psbA, Photosystem II protein D1 in Oryza sativa [P0C434]

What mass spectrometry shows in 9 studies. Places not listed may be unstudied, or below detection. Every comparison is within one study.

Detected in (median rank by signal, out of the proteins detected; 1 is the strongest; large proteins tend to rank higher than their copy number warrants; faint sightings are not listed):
• leaf [rank 120 of 6800 (6 studies, 31 to 150)]
• shoot [rank 140 of 4300 (1 study)]
• shoot (Oryza sativa with Rhizoctonia solani) [rank 160 of 4300 (1 study)]
• leaf (Oryza sativa with Schizotetranychus oryzae) [rank 250 of 510 (1 study)]
• seedling [rank 1000 of 4200 (1 study)]
• seed [rank 4000 of 6000 (1 study)]

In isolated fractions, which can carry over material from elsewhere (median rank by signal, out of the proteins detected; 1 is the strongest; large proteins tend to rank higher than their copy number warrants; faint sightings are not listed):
• chloroplasts, membranes [rank 14 of 440 (1 study)]
• shoot, extracellular vesicles [rank 120 of 3900 (1 study)]
• shoot, extracellular vesicles (Oryza sativa with Rhizoctonia solani) [rank 150 of 3300 (1 study)]

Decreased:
• leaves of greenhouse-grown Oryza sativa cv. Nipponbare plants; Schizotetranychus oryzae infestation vs control: 2x (n=3)

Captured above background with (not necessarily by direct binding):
• pull-downs from native extracts of 2-week-old rice seedlings; pull-down from GPX1-overexpressing line vs wild type: 3x (n=3)

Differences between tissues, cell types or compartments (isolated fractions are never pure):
• Oryza sativa; seed vs leaf: 68x lower (n=3)